**Chlamydomonas reinhardtii Uncharacterized protein (CHLRE_12g537450v5)**

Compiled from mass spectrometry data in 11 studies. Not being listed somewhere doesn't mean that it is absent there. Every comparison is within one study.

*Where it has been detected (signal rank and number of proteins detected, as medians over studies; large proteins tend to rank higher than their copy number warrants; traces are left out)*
* cultured cells  #880 of 2600 (9 studies, middle half 530 to 1200)

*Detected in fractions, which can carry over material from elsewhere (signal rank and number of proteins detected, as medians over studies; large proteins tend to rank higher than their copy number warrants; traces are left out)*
* cultured cells, mitochondria  #50 of 600 (1 study)
* cultured cells, thylakoids  #590 of 2200 (1 study)